**SDHB (Succinate dehydrogenase [ubiquinone] iron-sulfur subunit, mitochondrial) in Equus caballus**

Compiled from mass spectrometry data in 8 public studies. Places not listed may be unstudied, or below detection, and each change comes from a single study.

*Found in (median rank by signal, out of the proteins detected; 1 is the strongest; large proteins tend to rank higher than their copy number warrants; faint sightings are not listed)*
* right ventricle  #110 of 4600 (1 study)
* right atrium  #110 of 3900 (2 studies)
* left ventricle  #110 of 3600 (2 studies, 96 to 120)
* left atrium  #100 of 3100 (3 studies, 87 to 160)
* articular cartilage  #570 of 3000 (1 study)
* yolk sac fluid  #280 of 660 (1 study)
* common digital extensor tendon  #710 of 3800 (1 study)
* superficial digital flexor tendon  #780 of 4600 (1 study)
* deep digital flexor tendon  #730 of 3900 (1 study)
* endometrium  #640 of 2000 (1 study)
* myofibroblasts  #820 of 3200 (1 study)